psmg2 – Proteasome assembly chaperone 2 in Danio rerio

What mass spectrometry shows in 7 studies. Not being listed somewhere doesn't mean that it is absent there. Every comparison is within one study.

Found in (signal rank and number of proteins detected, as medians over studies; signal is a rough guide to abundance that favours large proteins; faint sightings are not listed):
• PAC2 cells — #630 of 6400 (1 study)
• retina — #590 of 1300 (1 study)
• liver — #2000 of 5200 (1 study)
• atrium — #3000 of 5300 (1 study)
• sperm — #2900 of 4700 (1 study)
• ventricle — #3100 of 5000 (1 study)
• larval trunk — #3800 of 6800 (1 study)
• embryo — #4400 of 7700 (1 study)

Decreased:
• day 28 (late stationary phase) vs day 4 (early exponential phase) [zebrafish PAC2 embryonic cell line cultured cells]: 1.8× (n=3)
• day 18 (early stationary phase) vs day 7 (mid-exponential phase) [zebrafish PAC2 embryonic cell line cultured cells]: 1.6× (n=3)